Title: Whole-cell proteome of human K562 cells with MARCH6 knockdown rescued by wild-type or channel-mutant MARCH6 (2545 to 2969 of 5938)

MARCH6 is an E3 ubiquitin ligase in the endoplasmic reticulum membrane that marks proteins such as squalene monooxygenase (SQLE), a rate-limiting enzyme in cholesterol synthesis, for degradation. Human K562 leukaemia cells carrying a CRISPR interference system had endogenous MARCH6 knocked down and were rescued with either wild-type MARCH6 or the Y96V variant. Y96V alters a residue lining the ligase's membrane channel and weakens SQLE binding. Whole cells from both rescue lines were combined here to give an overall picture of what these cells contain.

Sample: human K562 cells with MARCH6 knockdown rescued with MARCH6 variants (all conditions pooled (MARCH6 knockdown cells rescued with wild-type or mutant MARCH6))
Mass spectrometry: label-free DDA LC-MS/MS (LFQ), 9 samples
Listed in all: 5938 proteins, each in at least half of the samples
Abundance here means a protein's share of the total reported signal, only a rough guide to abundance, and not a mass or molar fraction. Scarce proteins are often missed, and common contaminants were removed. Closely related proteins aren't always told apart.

Gene name,Name,Amount (ppm),Seen in
CDC16,Cell division cycle protein 16 homolog,63,9/9
NAA25,"N-alpha-acetyltransferase 25, NatB auxiliary subunit",63,9/9
PPOX,Protoporphyrinogen oxidase,63,9/9
AARS2,"Alanine--tRNA ligase, mitochondrial",63,9/9
TBK1,Serine/threonine-protein kinase TBK1,63,9/9
RIOK1,Serine/threonine-protein kinase RIO1,63,9/9
HINT2,Adenosine 5'-monophosphoramidase HINT2,63,9/9
SEC14L1,SEC14-like protein 1,63,8/9
NT5C,"5'(3')-deoxyribonucleotidase, cytosolic type",63,9/9
OGFOD1,Prolyl 3-hydroxylase OGFOD1,63,9/9
CDK7,Cyclin-dependent kinase 7,63,9/9
PLCD1,"1-phosphatidylinositol 4,5-bisphosphate phosphodiesterase delta-1",63,9/9
COX7A2L,"Cytochrome c oxidase subunit 7A2-like, mitochondrial",63,9/9
TMEM167A,Protein kish-A,63,9/9
ATP6V0A1,V-type proton ATPase 116 kDa subunit a 1,62,9/9
TTC27,Tetratricopeptide repeat protein 27,62,9/9
NUSAP1,Nucleolar and spindle-associated protein 1,62,9/9
COMMD2,COMM domain-containing protein 2,62,9/9
MRRF,"Ribosome-recycling factor, mitochondrial",62,9/9
TAMM41,"Phosphatidate cytidylyltransferase, mitochondrial",62,9/9
ZC3H14,Zinc finger CCCH domain-containing protein 14,62,9/9
POFUT1,GDP-fucose protein O-fucosyltransferase 1,62,9/9
SMARCD2,SWI/SNF-related matrix-associated actin-dependent regulator of chromatin subfamily D member 2,62,9/9
ACTL8,Actin-like protein 8,62,9/9
GCFC2,Intron Large complex component GCFC2,62,9/9
UBE4A,Ubiquitin conjugation factor E4 A,62,9/9
RBM22,Pre-mRNA-splicing factor RBM22,62,9/9
PGPEP1,Pyroglutamyl-peptidase 1,62,9/9
SCD,Stearoyl-CoA desaturase,62,9/9
GPN1,GPN-loop GTPase 1,62,9/9
ANKRD28,Serine/threonine-protein phosphatase 6 regulatory ankyrin repeat subunit A,62,9/9
CEPT1,Choline/ethanolaminephosphotransferase 1,62,9/9
NDC1,Nucleoporin NDC1,62,9/9
FTH1,Ferritin heavy chain,62,9/9
MAVS,Mitochondrial antiviral-signaling protein,62,9/9
NUDCD3,NudC domain-containing protein 3,62,9/9
PTDSS1,Phosphatidylserine synthase 1,61,9/9
GPATCH4,G patch domain-containing protein 4,61,9/9
ALDH4A1,"Delta-1-pyrroline-5-carboxylate dehydrogenase, mitochondrial",61,9/9
PRRC2A,Protein PRRC2A,61,9/9
DDX24,ATP-dependent RNA helicase DDX24,61,9/9
ARID1A,AT-rich interactive domain-containing protein 1A,61,9/9
QPRT,Nicotinate-nucleotide pyrophosphorylase [carboxylating],61,9/9
RECQL,ATP-dependent DNA helicase Q1,61,9/9
TMEM245,Transmembrane protein 245,61,9/9
DHPS,Deoxyhypusine synthase,61,9/9
UBE2A,Ubiquitin-conjugating enzyme E2 A,61,9/9
RFX5,DNA-binding protein RFX5,61,9/9
GTPBP10,GTP-binding protein 10,61,9/9
ARGLU1,Arginine and glutamate-rich protein 1,61,9/9
HEATR5B,HEAT repeat-containing protein 5B,61,9/9
TTF2,Transcription termination factor 2,61,9/9
RNMT,mRNA cap guanine-N(7) methyltransferase,61,9/9
TNPO2,Transportin-2,61,9/9
CDKAL1,Threonylcarbamoyladenosine tRNA methylthiotransferase,61,9/9
COA7,Cytochrome c oxidase assembly factor 7,61,9/9
UBE3A,Ubiquitin-protein ligase E3A,61,9/9
SQSTM1,Sequestosome-1,61,9/9
PRKACA/PRKACB,cAMP-dependent protein kinase catalytic subunit alpha,61,9/9
RPL26L1,Ribosomal protein uL24-like,60,9/9
SMARCAD1,SWI/SNF-related matrix-associated actin-dependent regulator of chromatin subfamily A containing DEAD/H box 1,60,9/9
FNTA,Protein farnesyltransferase/geranylgeranyltransferase type-1 subunit alpha,60,9/9
MAN1A1,"Mannosyl-oligosaccharide 1,2-alpha-mannosidase IA",60,9/9
GFM2,"Ribosome-releasing factor 2, mitochondrial",60,9/9
REXO4,RNA exonuclease 4,60,9/9
CTCF,Transcriptional repressor CTCF,60,9/9
MRPL50,Large ribosomal subunit protein mL50,60,9/9
MMUT,"Methylmalonyl-CoA mutase, mitochondrial",60,9/9
DPF2,Zinc finger protein ubi-d4,60,9/9
PPIP5K2,Inositol hexakisphosphate and diphosphoinositol-pentakisphosphate kinase 2,60,9/9
EML4,Echinoderm microtubule-associated protein-like 4,60,9/9
YARS2,"Tyrosine--tRNA ligase, mitochondrial",60,9/9
NAA20,N-alpha-acetyltransferase 20,60,9/9
SLC25A21,Mitochondrial 2-oxodicarboxylate carrier,60,9/9
MRPS34,Small ribosomal subunit protein mS34,60,9/9
MRPL16,Large ribosomal subunit protein uL16m,60,9/9
CPT2,"Carnitine O-palmitoyltransferase 2, mitochondrial",60,9/9
JMJD6,Bifunctional arginine demethylase and lysyl-hydroxylase JMJD6,60,9/9
PPWD1,Peptidylprolyl isomerase domain and WD repeat-containing protein 1,60,9/9
DUS1L,tRNA-dihydrouridine(16/17) synthase [NAD(P)(+)]-like,60,9/9
BMP2K,BMP-2-inducible protein kinase,60,9/9
MTIF2,"Translation initiation factor IF-2, mitochondrial",60,9/9
PRKAA1,5'-AMP-activated protein kinase catalytic subunit alpha-1,59,9/9
ATP6V1D,V-type proton ATPase subunit D,59,9/9
SMPD4,Sphingomyelin phosphodiesterase 4,59,9/9
CSRP1,Cysteine and glycine-rich protein 1,59,9/9
KCMF1,E3 ubiquitin-protein ligase KCMF1,59,9/9
LSS,Lanosterol synthase,59,9/9
PIEZO1,Piezo-type mechanosensitive ion channel component 1,59,9/9
ATP6AP2,Renin receptor,59,9/9
CRK,Adapter molecule crk,59,9/9
VPS25,Vacuolar protein-sorting-associated protein 25,59,9/9
CNOT2,CCR4-NOT transcription complex subunit 2,59,9/9
MIEN1,Migration and invasion enhancer 1,59,9/9
CPT1A,"Carnitine O-palmitoyltransferase 1, liver isoform",59,9/9
STT3B,Dolichyl-diphosphooligosaccharide--protein glycosyltransferase subunit STT3B,59,9/9
CTSZ,Cathepsin Z,59,9/9
ERBIN,Erbin,59,9/9
UBL7,Ubiquitin-like protein 7,59,9/9
ZC3H11A,Zinc finger CCCH domain-containing protein 11A,59,9/9
ELP2,Elongator complex protein 2,59,9/9
ALG5,Dolichyl-phosphate beta-glucosyltransferase,59,9/9
NELFA,Negative elongation factor A,59,9/9
MRPS14,Small ribosomal subunit protein uS14m,59,9/9
PRPF39,Pre-mRNA-processing factor 39,59,9/9
PSMG4,Proteasome assembly chaperone 4,59,9/9
CD47,Leukocyte surface antigen CD47,58,9/9
EMC8,ER membrane protein complex subunit 8,58,9/9
VPS33A,Vacuolar protein sorting-associated protein 33A,58,9/9
RUFY1,RUN and FYVE domain-containing protein 1,58,9/9
CHRAC1,Chromatin accessibility complex protein 1,58,9/9
SLTM,SAFB-like transcription modulator,58,9/9
TMEM209,Transmembrane protein 209,58,9/9
PURA,Transcriptional activator protein Pur-alpha,58,9/9
GINS4,DNA replication complex GINS protein SLD5,58,9/9
CEP43,Centrosomal protein 43,58,9/9
NCBP2AS2,Protein NCBP2AS2,58,9/9
ESF1,ESF1 homolog,58,9/9
TFB1M,"Dimethyladenosine transferase 1, mitochondrial",58,9/9
BTAF1,TATA-binding protein-associated factor 172,58,9/9
PDCD2,Programmed cell death protein 2,58,9/9
TMEM63B,Mechanosensitive cation channel TMEM63B,58,8/9
RNF213,E3 ubiquitin-protein ligase RNF213,58,9/9
SMYD5,Protein-lysine N-trimethyltransferase SMYD5,58,9/9
NSUN5,28S rRNA (cytosine-C(5))-methyltransferase,58,9/9
IWS1,Protein IWS1 homolog,58,9/9
PDS5B,Sister chromatid cohesion protein PDS5 homolog B,58,9/9
MYLK,"Myosin light chain kinase, smooth muscle",58,9/9
GPD2,"Glycerol-3-phosphate dehydrogenase, mitochondrial",58,9/9
IGBP1,Immunoglobulin-binding protein 1,58,9/9
KIF22,Kinesin-like protein KIF22,58,9/9
SUZ12,Polycomb protein SUZ12,58,9/9
SEC24B,Protein transport protein Sec24B,58,9/9
ANAPC1,Anaphase-promoting complex subunit 1,58,9/9
WDHD1,WD repeat and HMG-box DNA-binding protein 1,58,9/9
UBE4B,Ubiquitin conjugation factor E4 B,58,9/9
CFAP20,Cilia- and flagella-associated protein 20,58,9/9
MARCHF6,E3 ubiquitin-protein ligase MARCHF6,58,9/9
AHCYL1,S-adenosylhomocysteine hydrolase-like protein 1,58,9/9
TST,Thiosulfate sulfurtransferase,57,9/9
GTF3C4,General transcription factor 3C polypeptide 4,57,9/9
LARS2,"Leucine--tRNA ligase, mitochondrial",57,9/9
NHLRC2,NHL repeat-containing protein 2,57,9/9
GATA1,Erythroid transcription factor,57,9/9
RIC8A,Chaperone Ric-8A,57,9/9
VAMP7,Vesicle-associated membrane protein 7,57,9/9
KYAT3,Kynurenine--oxoglutarate transaminase 3,57,9/9
AP3S1,AP-3 complex subunit sigma-1,57,9/9
NOP53,Ribosome biogenesis protein NOP53,57,9/9
FTSJ1,tRNA (cytidine(32)/guanosine(34)-2'-O)-methyltransferase,57,9/9
GADD45GIP1,Large ribosomal subunit protein mL64,57,9/9
RAB13,Ras-related protein Rab-13,57,9/9
DEF6,Differentially expressed in FDCP 6 homolog,57,9/9
KMT2D,Histone-lysine N-methyltransferase 2D,57,9/9
ATXN2,Ataxin-2,57,9/9
HYCC1,Hyccin,57,9/9
GPAA1,GPI-anchor transamidase component GPAA1,57,9/9
ARHGAP17,Rho GTPase-activating protein 17,57,9/9
PLOD3,Multifunctional procollagen lysine hydroxylase and glycosyltransferase LH3,57,9/9
WBP2,WW domain-binding protein 2,56,9/9
MRPS18B,Small ribosomal subunit protein mS40,56,9/9
PDF,"Peptide deformylase, mitochondrial",56,9/9
NUDT1,Oxidized purine nucleoside triphosphate hydrolase,56,9/9
ZNF622,Cytoplasmic 60S subunit biogenesis factor ZNF622,56,9/9
PELO,Protein pelota homolog,56,9/9
RAB4A,Ras-related protein Rab-4A,56,9/9
FADS1,Acyl-CoA (8-3)-desaturase,56,9/9
TMT1A,Thiol S-methyltransferase TMT1A,56,9/9
CDCA8,Borealin,56,9/9
NUDT9,"ADP-ribose pyrophosphatase, mitochondrial",56,9/9
DOCK8,Dedicator of cytokinesis protein 8,56,9/9
LARP4B,La-related protein 4B,56,9/9
SCRIB,Protein scribble homolog,56,9/9
CYBA,Cytochrome b-245 light chain,56,8/9
CDC123,Translation initiation factor eIF2 assembly protein,56,9/9
LDB1,LIM domain-binding protein 1,56,9/9
HACL1,2-hydroxyacyl-CoA lyase 1,56,9/9
TRIP11,Thyroid receptor-interacting protein 11,56,9/9
CPSF1,Cleavage and polyadenylation specificity factor subunit 1,56,9/9
AKR1C2,Aldo-keto reductase family 1 member C2,56,9/9
NDUFS5,NADH dehydrogenase [ubiquinone] iron-sulfur protein 5,56,9/9
ABHD6,Monoacylglycerol lipase ABHD6,56,9/9
TTC9C,Tetratricopeptide repeat protein 9C,56,9/9
FIS1,Mitochondrial fission 1 protein,56,9/9
AURKB,Aurora kinase B,56,9/9
TXLNG,Gamma-taxilin,55,9/9
TRAFD1,TRAF-type zinc finger domain-containing protein 1,55,9/9
GCAT,"2-amino-3-ketobutyrate coenzyme A ligase, mitochondrial",55,9/9
STK24,Serine/threonine-protein kinase 24,55,9/9
DNAH10,Dynein axonemal heavy chain 10,55,9/9
AFG1L,AFG1-like ATPase,55,8/9
LDAH,Lipid droplet-associated hydrolase,55,9/9
CPD,Carboxypeptidase D,55,9/9
FDX1,"Adrenodoxin, mitochondrial",55,9/9
BLM,RecQ-like DNA helicase BLM,55,9/9
ATG4B,Cysteine protease ATG4B,55,9/9
BAIAP2,BAR/IMD domain-containing adapter protein 2,55,9/9
RNASEH2A,Ribonuclease H2 subunit A,55,9/9
MRPS31,Small ribosomal subunit protein mS31,55,9/9
TSC22D4,TSC22 domain family protein 4,55,9/9
TSPO,Translocator protein,55,9/9
EXOC7,Exocyst complex component 7,55,9/9
POM121C,Nuclear envelope pore membrane protein POM 121C,55,9/9
MRPL24,Large ribosomal subunit protein uL24m,55,9/9
TBCC,Tubulin-specific chaperone C,55,9/9
UBA3,NEDD8-activating enzyme E1 catalytic subunit,55,9/9
DPAGT1,UDP-N-acetylglucosamine--dolichyl-phosphate N-acetylglucosaminephosphotransferase,55,9/9
HCLS1,Hematopoietic lineage cell-specific protein,55,9/9
FOXK1,Forkhead box protein K1,55,9/9
TM9SF3,Transmembrane 9 superfamily member 3,55,9/9
CMSS1,Protein CMSS1,55,9/9
PUM1,Pumilio homolog 1,55,9/9
GSTZ1,Maleylacetoacetate isomerase,55,9/9
TMEM11,"Transmembrane protein 11, mitochondrial",55,9/9
OXLD1,Oxidoreductase-like domain-containing protein 1,54,9/9
PKMYT1,Membrane-associated tyrosine- and threonine-specific cdc2-inhibitory kinase,54,9/9
MOCS2,Molybdopterin synthase catalytic subunit,54,9/9
STIM1,Stromal interaction molecule 1,54,9/9
GGA2,ADP-ribosylation factor-binding protein GGA2,54,9/9
SSBP3,Single-stranded DNA-binding protein 3,54,9/9
POP1,Ribonucleases P/MRP protein subunit POP1,54,9/9
EXOC4,Exocyst complex component 4,54,9/9
ILK,Scaffold protein ILK,54,9/9
MAPKAPK5,MAP kinase-activated protein kinase 5,54,9/9
EIPR1,EARP and GARP complex-interacting protein 1,54,9/9
SARS2,"Serine--tRNA ligase, mitochondrial",54,9/9
STRN,Striatin,54,9/9
ARL15,ADP-ribosylation factor-like protein 15,54,9/9
ACAA2,"3-ketoacyl-CoA thiolase, mitochondrial",54,9/9
KIFBP,KIF-binding protein,54,9/9
GMNN,Geminin,54,9/9
PLS1,Plastin-1,54,9/9
MRPL27,Large ribosomal subunit protein bL27m,54,9/9
MINDY3,Ubiquitin carboxyl-terminal hydrolase MINDY-3,53,9/9
GSK3A,Glycogen synthase kinase-3 alpha,53,9/9
ATP2B4,Plasma membrane calcium-transporting ATPase 4,53,9/9
CHD1,Chromodomain-helicase-DNA-binding protein 1,53,9/9
ATAD1,Outer mitochondrial transmembrane helix translocase,53,9/9
ATG7,Ubiquitin-like modifier-activating enzyme ATG7,53,9/9
YES1,Tyrosine-protein kinase Yes,53,9/9
OGA,Protein O-GlcNAcase,53,9/9
TKFC,Triokinase/FMN cyclase,53,9/9
TTK,Dual specificity protein kinase TTK,53,9/9
UBE2H,Ubiquitin-conjugating enzyme E2 H,53,9/9
GEMIN2,Gem-associated protein 2,53,9/9
SBNO1,Protein strawberry notch homolog 1,53,9/9
MED15,Mediator of RNA polymerase II transcription subunit 15,53,9/9
MRPS15,Small ribosomal subunit protein uS15m,53,9/9
ARL3,ADP-ribosylation factor-like protein 3,53,9/9
ARMC10,Armadillo repeat-containing protein 10,53,9/9
SMC6,Structural maintenance of chromosomes protein 6,53,9/9
SORT1,Sortilin,53,9/9
NDUFB4,NADH dehydrogenase [ubiquinone] 1 beta subcomplex subunit 4,53,9/9
QTRT1,Queuine tRNA-ribosyltransferase catalytic subunit 1,53,9/9
MRPL55,Large ribosomal subunit protein mL55,53,9/9
SLC7A1,High affinity cationic amino acid transporter 1,53,9/9
SUGP2,SURP and G-patch domain-containing protein 2,53,9/9
P3H1,Prolyl 3-hydroxylase 1,52,9/9
SLC4A1AP,Kanadaptin,52,9/9
POLRMT,"DNA-directed RNA polymerase, mitochondrial",52,9/9
SESN2,Sestrin-2,52,9/9
CWC15,Spliceosome-associated protein CWC15 homolog,52,9/9
LIN7C,Protein lin-7 homolog C,52,9/9
PCID2,PCI domain-containing protein 2,52,9/9
KDM3B,Lysine-specific demethylase 3B,52,9/9
VPS28,Vacuolar protein sorting-associated protein 28 homolog,52,9/9
RPS6KA1,Ribosomal protein S6 kinase alpha-1,52,9/9
TOR1B,Torsin-1B,52,9/9
MCU,"Calcium uniporter protein, mitochondrial",52,9/9
PRKCI,Protein kinase C iota type,52,9/9
CPSF4,Cleavage and polyadenylation specificity factor subunit 4,52,9/9
DCTN3,Dynactin subunit 3,52,9/9
MAGEA9,Melanoma-associated antigen 9,52,9/9
NCDN,Neurochondrin,52,9/9
GIGYF2,GRB10-interacting GYF protein 2,52,9/9
MAGED2,Melanoma-associated antigen D2,52,9/9
RIMOC1,RAB7A-interacting MON1-CCZ1 complex subunit 1,52,9/9
MCAT,"Malonyl-CoA-acyl carrier protein transacylase, mitochondrial",52,9/9
NCOA5,Nuclear receptor coactivator 5,52,9/9
NAA38,"N-alpha-acetyltransferase 38, NatC auxiliary subunit",52,9/9
POLR2J/POLR2J3/POLR2J2,DNA-directed RNA polymerase II subunit RPB11-a,52,9/9
BCS1L,Mitochondrial chaperone BCS1,52,9/9
AP3M1,AP-3 complex subunit mu-1,52,9/9
CNPY3,Protein canopy homolog 3,52,9/9
BCR,Breakpoint cluster region protein,52,9/9
NCSTN,Nicastrin,52,9/9
ANKRD13A,Ankyrin repeat domain-containing protein 13A,52,9/9
ADPRS,ADP-ribosylhydrolase ARH3,52,9/9
NIT1,Deaminated glutathione amidase,51,9/9
KIF4A,Chromosome-associated kinesin KIF4A,51,9/9
MPI,Mannose-6-phosphate isomerase,51,9/9
PAIP2,Polyadenylate-binding protein-interacting protein 2,51,9/9
CTPS2,CTP synthase 2,51,9/9
ZC3HC1,Zinc finger C3HC-type protein 1,51,9/9
BNIP1,Vesicle transport protein SEC20,51,9/9
COPS8,COP9 signalosome complex subunit 8,51,9/9
MRPS26,Small ribosomal subunit protein mS26,51,9/9
GLB1,Beta-galactosidase,51,9/9
SMAD2,Mothers against decapentaplegic homolog 2,51,9/9
BET1,BET1 homolog,51,9/9
GSE1,Genetic suppressor element 1,51,9/9
FCSK,L-fucose kinase,51,9/9
SIN3A,Paired amphipathic helix protein Sin3a,51,9/9
PAXBP1,PAX3- and PAX7-binding protein 1,51,9/9
MRPL41,Large ribosomal subunit protein mL41,51,9/9
TRIM23,E3 ubiquitin-protein ligase TRIM23,51,9/9
PCF11,Pre-mRNA cleavage complex 2 protein Pcf11,51,9/9
ASAH1,Acid ceramidase,51,9/9
ATPAF1,ATP synthase mitochondrial F1 complex assembly factor 1,51,9/9
ICAM1,Intercellular adhesion molecule 1,51,9/9
RABGGTB,Geranylgeranyl transferase type-2 subunit beta,51,9/9
DDX41,Probable ATP-dependent RNA helicase DDX41,51,9/9
RBM6,RNA-binding protein 6,51,9/9
CMTR1,Cap-specific mRNA (nucleoside-2'-O-)-methyltransferase 1,51,9/9
TP53RK,EKC/KEOPS complex subunit TP53RK,51,9/9
FLAD1,FAD synthase,51,9/9
RBM26,RNA-binding protein 26,51,9/9
TMA16,Translation machinery-associated protein 16,51,9/9
TFIP11,Tuftelin-interacting protein 11,51,9/9
RSU1,Ras suppressor protein 1,51,9/9
MRM3,"rRNA methyltransferase 3, mitochondrial",51,9/9
ZMAT2,Zinc finger matrin-type protein 2,51,9/9
ACADS,"Short-chain specific acyl-CoA dehydrogenase, mitochondrial",51,9/9
IRF3,Interferon regulatory factor 3,51,9/9
CRTAP,Cartilage-associated protein,51,9/9
MRPL54,Large ribosomal subunit protein mL54,51,9/9
ARF6,ADP-ribosylation factor 6,51,9/9
C2orf49,Ashwin,50,9/9
CRYBG3,Very large A-kinase anchor protein,50,9/9
COMMD5,COMM domain-containing protein 5,50,9/9
EMC3,ER membrane protein complex subunit 3,50,9/9
PNISR,Arginine/serine-rich protein PNISR,50,9/9
COPS7A,COP9 signalosome complex subunit 7a,50,9/9
ALG13,UDP-N-acetylglucosamine transferase subunit ALG13,50,9/9
CNOT3,CCR4-NOT transcription complex subunit 3,50,9/9
UTP11,Probable U3 small nucleolar RNA-associated protein 11,50,9/9
AGFG1,Arf-GAP domain and FG repeat-containing protein 1,50,9/9
EIF1B,Eukaryotic translation initiation factor 1b,50,9/9
ANAPC2,Anaphase-promoting complex subunit 2,50,9/9
BCL2L1,Bcl-2-like protein 1,50,9/9
LUC7L,Putative RNA-binding protein Luc7-like 1,50,9/9
ABHD11,sn-1-specific diacylglycerol lipase ABHD11,50,9/9
PEPD,Xaa-Pro dipeptidase,50,9/9
CWC27,Spliceosome-associated protein CWC27 homolog,50,9/9
PPP4R3A,Serine/threonine-protein phosphatase 4 regulatory subunit 3A,50,9/9
ATR,Serine/threonine-protein kinase ATR,50,9/9
MRPL2,Large ribosomal subunit protein uL2m,50,9/9
SCFD2,Sec1 family domain-containing protein 2,50,9/9
NECAP2,Adaptin ear-binding coat-associated protein 2,50,9/9
USP16,Ubiquitin carboxyl-terminal hydrolase 16,50,9/9
MARCHF5,E3 ubiquitin-protein ligase MARCHF5,50,9/9
SLC27A2,Long-chain fatty acid transport protein 2,50,9/9
COMTD1,Catechol O-methyltransferase domain-containing protein 1,50,9/9
IFI30,Gamma-interferon-inducible lysosomal thiol reductase,50,9/9
GIT1,ARF GTPase-activating protein GIT1,50,9/9
CMC2,COX assembly mitochondrial protein 2 homolog,50,9/9
PPP2CB,Serine/threonine-protein phosphatase 2A catalytic subunit beta isoform,49,9/9
AGO2,Protein argonaute-2,49,9/9
STX3,Syntaxin-3,49,9/9
PRC1,Protein regulator of cytokinesis 1,49,9/9
SMAP1,Stromal membrane-associated protein 1,49,9/9
KDM2A,Lysine-specific demethylase 2A,49,9/9
RTF1,RNA polymerase-associated protein RTF1 homolog,49,9/9
BOLA3,BolA-like protein 3,49,9/9
FYTTD1,UAP56-interacting factor,49,9/9
TIMELESS,Protein timeless homolog,49,9/9
SETDB1,Histone-lysine N-methyltransferase SETDB1,49,9/9
CTSA,Lysosomal protective protein,49,9/9
PPP4R3B,Serine/threonine-protein phosphatase 4 regulatory subunit 3B,49,9/9
GOLGA3,Golgin subfamily A member 3,49,9/9
KIF23,Kinesin-like protein KIF23,49,9/9
DNAJC21,DnaJ homolog subfamily C member 21,49,9/9
CHMP6,Charged multivesicular body protein 6,49,9/9
ALDH5A1,"Succinate-semialdehyde dehydrogenase, mitochondrial",49,9/9
WDR44,WD repeat-containing protein 44,49,9/9
CHAF1B,Chromatin assembly factor 1 subunit B,49,9/9
PAPSS1,Bifunctional 3'-phosphoadenosine 5'-phosphosulfate synthase 1,49,9/9
MVB12A,Multivesicular body subunit 12A,49,9/9
STX18,Syntaxin-18,49,9/9
KMT2A,Histone-lysine N-methyltransferase 2A,49,9/9
POLR1A,DNA-directed RNA polymerase I subunit RPA1,49,9/9
TFR2,Transferrin receptor protein 2,49,9/9
LSG1,Large subunit GTPase 1 homolog,49,9/9
TYW1,S-adenosyl-L-methionine-dependent tRNA 4-demethylwyosine synthase TYW1,49,9/9
COX6B1,Cytochrome c oxidase subunit 6B1,49,9/9
GLYR1,Cytokine-like nuclear factor N-PAC,49,9/9
STOM,Stomatin,49,9/9
LARP1B,La-related protein 1B,49,9/9
MRPS18C,Small ribosomal subunit protein bS18m,49,9/9
MEAK7,MTOR-associated protein MEAK7,49,9/9
GINS2,DNA replication complex GINS protein PSF2,49,9/9
BLOC1S1,Biogenesis of lysosome-related organelles complex 1 subunit 1,49,9/9
UBE2R2,Ubiquitin-conjugating enzyme E2 R2,49,9/9
MRTFA,Myocardin-related transcription factor A,48,9/9
INCENP,Inner centromere protein,48,9/9
NUCB1,Nucleobindin-1,48,9/9
NDUFA7,NADH dehydrogenase [ubiquinone] 1 alpha subcomplex subunit 7,48,9/9
ZMYM3,Zinc finger MYM-type protein 3,48,9/9
SURF2,Surfeit locus protein 2,48,9/9
AMPD3,AMP deaminase 3,48,9/9
PCYOX1,Prenylcysteine oxidase 1,48,9/9
MRPL48,Large ribosomal subunit protein mL48,48,9/9
MLLT1,Protein ENL,48,9/9
NARS2,Asparaginyl-tRNA synthetase,48,9/9
ARL2,ADP-ribosylation factor-like protein 2,48,9/9
SSX2,Protein SSX2,48,9/9
DCTN6,Dynactin subunit 6,48,9/9
BUD23,18S rRNA (guanine-N(7))-methyltransferase,48,9/9
NXF1,Nuclear RNA export factor 1,48,9/9
RPP40,Ribonuclease P protein subunit p40,48,9/9
PRCC,Proline-rich protein PRCC,48,9/9
KNSTRN,Small kinetochore-associated protein,48,9/9
MRPS18A,Large ribosomal subunit protein mL66,48,9/9
CLPTM1,Putative lipid scramblase CLPTM1,48,9/9
RSF1,Remodeling and spacing factor 1,48,9/9
FLII,Protein flightless-1 homolog,48,9/9
MAIP1,"m-AAA protease-interacting protein 1, mitochondrial",48,9/9
SLC5A6,Sodium-dependent multivitamin transporter,48,9/9
POLR3D,DNA-directed RNA polymerase III subunit RPC4,48,9/9
EPN1,Epsin-1,48,9/9
MCRIP1,Mapk-regulated corepressor-interacting protein 1,48,9/9
ATP13A1,Endoplasmic reticulum transmembrane helix translocase,47,9/9
NOTCH1,Neurogenic locus notch homolog protein 1,47,9/9
CPEB4,Cytoplasmic polyadenylation element-binding protein 4,47,9/9
VKORC1L1,Vitamin K epoxide reductase complex subunit 1-like protein 1,47,9/9